# Protein phosphatase 1G (Ppm1g) in Mus musculus (entries 1 to 193 of 387)

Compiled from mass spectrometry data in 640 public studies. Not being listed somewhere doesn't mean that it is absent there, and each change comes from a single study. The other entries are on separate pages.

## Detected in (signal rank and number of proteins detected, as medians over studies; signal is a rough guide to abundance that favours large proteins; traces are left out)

* back skin [#120 of 3600 (1 study)]
* B16-F10 cells [#310 of 7400 (1 study)]
* mammary xenograft tumor (Homo sapiens with Mus musculus) [#430 of 8100 (1 study)]
* pancreatic cancer organoids [#410 of 5100 (1 study)]
* round spermatids [#490 of 6100 (2 studies, 380 to 600)]
* hepatoma cells [#590 of 8600 (1 study)]
* ML-1 cells [#540 of 7000 (1 study)]
* NSC-34 cells [#520 of 6300 (1 study)]
* CLU177 cells [#420 of 4100 (1 study)]
* cortical neurons (Mus musculus with West Nile virus) [#470 of 4800 (1 study)]
* MH22a cells [#540 of 6300 (1 study)]
* blood progenitor cells [#620 of 8300 (1 study)]
* kidney medullary cells [#440 of 4200 (1 study)]
* ear dermis [#320 of 2000 (1 study)]
* spinal cord stem cell cultures [#510 of 4900 (1 study)]
* pluripotent stem cells [#620 of 7000 (1 study)]
* B cells [#590 of 6000 (3 studies, 440 to 820)]
* forepaw [#450 of 3500 (1 study)]
* naive CD8+ T cells [#530 of 4700 (2 studies, 470 to 600)]
* embryo head [#670 of 7400 (1 study)]
* lymph node T cells [#670 of 7000 (1 study)]
* head [#630 of 5800 (1 study)]
* spermatocytes [#700 of 7000 (1 study)]
* gastruloids [#620 of 5000 (1 study)]
* leukemia stem cells [#680 of 6100 (2 studies, 580 to 780)]
* LLC cells [#640 of 5500 (1 study)]
* neuroblastoma tumor [#820 of 8200 (2 studies, 760 to 870)]
* mIMCD-3 cells [#640 of 5100 (2 studies, 590 to 690)]
* B16 cells [#680 of 5600 (1 study)]
* Th2 cells [#770 of 7200 (2 studies, 350 to 1200)]
* preCFU-E bone marrow progenitors [#600 of 4400 (1 study)]
* BMA3.1A7 cells [#680 of 5500 (1 study)]
* MutuDC cells [#740 of 6400 (1 study)]
* natural killer cells [#630 of 4600 (2 studies, 450 to 800)]
* CD8+ T cells [#770 of 6500 (15 studies, middle half 540 to 930)]
* spleen [#770 of 6300 (12 studies, middle half 620 to 1500)]
* embryo [#740 of 5700 (1 study)]
* bone marrow pro/pre-B cells [#630 of 4200 (1 study)]
* MPC3 cells [#500 of 2500 (1 study)]
* E0771 cells [#760 of 6000 (1 study)]
* γδT17 cells [#770 of 6100 (1 study)]
* neural stem cells [#640 of 4000 (3 studies, 570 to 1300)]
* CGR8 cells [#780 of 6000 (1 study)]
* neocortex [#730 of 5100 (1 study)]
* forebrain excitatory neurons [#690 of 4700 (1 study)]
* activated B cells [#900 of 7800 (2 studies, 760 to 1000)]
* activated splenocytes [#740 of 5000 (1 study)]
* lung adenocarcinoma cells [#780 of 5500 (1 study)]
* Ba/F3 cells [#740 of 4900 (3 studies, 560 to 750)]
* posterior presomitic mesoderm [#910 of 7400 (1 study)]
* spinal cord neural stem cells [#780 of 5400 (1 study)]
* thymus [#940 of 7800 (3 studies, 390 to 1300)]
* bEnd.3 cells [#780 of 5300 (2 studies, 710 to 850)]
* preMegE bone marrow progenitors [#700 of 4200 (1 study)]
* RAW264.7 cells (Mus musculus with Streptococcus suis) [#580 of 2800 (1 study)]
* microglia [#840 of 6000 (9 studies, middle half 790 to 1300)]
* NIH-3T3 cells [#740 of 4600 (8 studies, middle half 670 to 840)]
* T cells [#780 of 5100 (4 studies, 330 to 920)]
* spleen B cells [#850 of 5900 (2 studies, 840 to 870)]
* naive CD4+ T cells [#650 of 3500 (4 studies, 560 to 860)]
* mini-oocytes [#900 of 6000 (1 study)]
* blastocyst [#760 of 4300 (4 studies, 410 to 1200)]
* blood basophils [#710 of 3700 (1 study)]
* AML cells [#870 of 5600 (1 study)]
* Pfa1 cells [#740 of 4100 (1 study)]
* IMG microglial cells [#1000 of 7700 (2 studies, 970 to 1100)]
* C2C12 myoblasts [#490 of 1700 (1 study)]
* pre-B cells [#650 of 3000 (2 studies, 600 to 700)]
* CD4+ T cells [#930 of 6100 (9 studies, middle half 820 to 960)]
* anterior presomitic mesoderm [#1000 of 7500 (1 study)]
* femur [#940 of 6200 (1 study)]
* somites [#1000 of 7500 (1 study)]
* embryonic stem cells [#850 of 4900 (26 studies, middle half 600 to 890)]
* embryonic cerebral cortex [#960 of 6200 (2 studies, 930 to 990)]
* lineage-negative bone marrow cells [#780 of 4000 (1 study)]
* spleen T cells [#710 of 3300 (1 study)]
* NCU10K cells [#740 of 3600 (1 study)]
* T-cell blasts [#810 of 4100 (1 study)]
* liver sinusoidal endothelial cells [#1000 of 6500 (1 study)]
* testis [#940 of 5500 (8 studies, middle half 800 to 1100)]
* induced regulatory T cells [#790 of 3800 (1 study)]
* LM3 cells [#970 of 5800 (1 study)]
* cytotoxic T cells [#1000 of 6600 (5 studies, 910 to 1200)]
* C2C12 cells [#1100 of 7200 (1 study)]
* Hoxb8-FL cells [#660 of 2600 (1 study)]
* peritoneal mast cells [#900 of 4700 (1 study)]
* hematopoietic progenitor cells [#1100 of 6600 (1 study)]
* cardiac outflow tract [#1100 of 6200 (1 study)]
* spermatogonia [#1000 of 5900 (2 studies, 830 to 1200)]
* activated CD4+ T cells [#920 of 4600 (2 studies, 890 to 960)]
* dendritic cells [#320 of 560 (1 study)]
* skin [#710 of 2700 (3 studies, 240 to 2000)]
* peritoneal exudate cells [#940 of 4700 (1 study)]
* muscle satellite cells [#710 of 2700 (1 study)]
* spinal cord macrophages [#1300 of 8400 (1 study)]
* activated T cells [#670 of 2300 (1 study)]
* marginal zone B cells [#980 of 4900 (1 study)]
* splenic marginal zone B cells [#990 of 4900 (1 study)]
* RAW264.7 cells [#990 of 4900 (5 studies, 800 to 1700)]
* intestinal organoids [#960 of 4600 (3 studies, 850 to 2500)]
* cancer-associated fibroblasts [#1100 of 5500 (1 study)]
* Pfa1 embryonic fibroblasts [#640 of 1900 (1 study)]
* fetal liver HSPCs [#900 of 3800 (1 study)]
* bone marrow monocytes [#940 of 4100 (1 study)]
* dentate gyrus granule cell layer [#910 of 3700 (1 study)]
* small cell lung cancer cells [#1100 of 5700 (1 study)]
* glomerular endothelial cells [#950 of 4000 (1 study)]
* forebrain [#1300 of 7600 (1 study)]
* lung tumor-derived cells [#640 of 1800 (1 study)]
* lung tumor [#1100 of 5000 (2 studies, 770 to 1400)]
* cardiac endothelial cells [#700 of 2100 (1 study)]
* J774A.1 cells [#1200 of 5900 (1 study)]
* bone marrow inflammatory monocytes [#1200 of 6700 (1 study)]
* colon epithelial cells [#1200 of 5800 (4 studies, 790 to 2200)]
* fibroblasts [#1200 of 6400 (2 studies)]
* alveolar type 2 cells [#940 of 3700 (1 study)]
* tenocytes [#1200 of 6200 (1 study)]
* Hoxb8 progenitor cells [#1100 of 4800 (1 study)]
* immortalized macrophages [#910 of 3400 (2 studies, 670 to 1200)]
* mammary tumor cells [#810 of 2700 (1 study)]
* BV-2 cells [#1200 of 6000 (5 studies, 980 to 1300)]
* mast cells [#1300 of 6600 (1 study)]
* N9 microglia [#1300 of 6300 (1 study)]
* neural retina [#1300 of 6200 (2 studies, 1100 to 1400)]
* pelvis [#1200 of 6100 (1 study)]
* forearm bone [#1300 of 6400 (1 study)]
* muscle stem cells [#1200 of 5900 (2 studies, 1200 to 1300)]
* immortalized bone marrow-derived macrophages [#1100 of 4400 (5 studies, 800 to 1200)]
* cortical cultures [#850 of 2700 (2 studies, 320 to 1400)]
* ovary [#1400 of 6900 (2 studies, 1200 to 1600)]
* cortical neurons [#1300 of 5500 (7 studies, 480 to 2000)]
* inhibitory forebrain neurons [#1000 of 3800 (1 study)]
* GT1-7 cells [#1100 of 3700 (1 study)]
* AML12 cells [#1100 of 4100 (3 studies, 770 to 1200)]
* bone marrow [#1200 of 4400 (4 studies, 780 to 1600)]
* neural progenitor cells [#880 of 2400 (3 studies, 480 to 1100)]
* bone marrow neutrophils [#1200 of 4000 (3 studies, 830 to 1600)]
* CT26 cells [#840 of 2100 (1 study)]
* splenic CD4+ T cells [#760 of 1700 (1 study)]
* retinal progenitor cells [#1300 of 4700 (1 study)]
* Renca cells [#570 of 920 (1 study)]
* diaphragm [#1500 of 6100 (1 study)]
* embryonic fibroblasts [#1400 of 5000 (25 studies, middle half 990 to 1800)]
* Y1 cells [#1100 of 3400 (1 study)]
* splenic red pulp macrophages [#1500 of 6400 (1 study)]
* peritoneal macrophages [#1600 of 6800 (1 study)]
* Neuro-2a cells [#1600 of 6900 (3 studies, 1300 to 1800)]
* renal proximal tubule cells [#870 of 2000 (1 study)]
* abscess interface (Mus musculus with Staphylococcus aureus) [#910 of 2200 (1 study)]
* morula [#1300 of 4300 (2 studies, 880 to 1700)]
* adipose tissue [#1600 of 6500 (1 study)]
* intestine [#1700 of 7600 (3 studies, 960 to 1800)]
* hematopoietic stem cells [#780 of 1500 (3 studies, 660 to 1100)]
* pancreatic cancer cells [#1700 of 7100 (1 study)]
* colon epithelium (Mus musculus with Citrobacter rodentium) [#1600 of 6300 (1 study)]
* jejunum [#1700 of 6700 (2 studies, 1400 to 1900)]
* cultured microglia [#1700 of 7000 (1 study)]
* skin fibroblasts [#1500 of 5400 (1 study)]
* Th17 cells [#1400 of 4600 (2 studies, 870 to 1900)]
* pancreatic epithelial cells [#1500 of 5400 (1 study)]
* Hepa 1-6 cells [#1600 of 6100 (2 studies, 1500 to 1700)]
* bone marrow-derived macrophages [#1500 of 5100 (11 studies, middle half 1200 to 1800)]
* mesangial cells [#1200 of 3500 (1 study)]
* pancreatic islets [#1600 of 5900 (5 studies, 920 to 2000)]
* liver endothelial cells [#1300 of 4100 (1 study)]
* dorsal root ganglion [#1900 of 7900 (3 studies, 1400 to 2300)]
* retina [#1400 of 4500 (12 studies, middle half 1300 to 1700)]
* thalamus [#2000 of 8800 (1 study)]
* cortical projection neurons [#820 of 1400 (1 study)]
* kidney abscess (Mus musculus with Staphylococcus aureus) [#1000 of 2100 (1 study)]
* podocytes [#1600 of 5500 (2 studies)]
* glomeruli [#2200 of 9700 (1 study)]
* paw skin [#1900 of 6900 (2 studies, 1500 to 2200)]
* cecum [#1400 of 4200 (1 study)]
* cortical cultures (Mus musculus with Human alphaherpesvirus 1) [#1400 of 4100 (1 study)]
* lung [#1700 of 5700 (18 studies, middle half 1300 to 1900)]
* olfactory bulb [#1400 of 3600 (3 studies, 1400 to 1900)]
* colon [#1600 of 4400 (8 studies, middle half 1400 to 1800)]
* preosteoclasts [#1800 of 5600 (1 study)]
* tail tendon [#1100 of 2300 (1 study)]
* calvaria [#1600 of 4600 (1 study)]
* Hoxb8-derived macrophages [#1700 of 5100 (2 studies, 1400 to 2000)]
* hippocampal CA pyramidal cell layer [#1500 of 3800 (1 study)]
* cortical astrocytes [#1900 of 6500 (1 study)]
* gonadal white adipocytes [#2100 of 7600 (1 study)]
* primary hepatocytes [#1700 of 4900 (2 studies, 980 to 2400)]
* calvarial osteoblasts [#1700 of 4800 (1 study)]
* hepatocytes [#1800 of 5300 (4 studies, 610 to 3900)]
* thoracic aorta [#2200 of 7900 (1 study)]
* muscle [#1500 of 3500 (1 study)]
* stomach [#2200 of 7700 (3 studies, 2000 to 3100)]
* Paneth cells [#1700 of 4600 (1 study)]
* astrocytes [#2100 of 6800 (2 studies, 1100 to 3000)]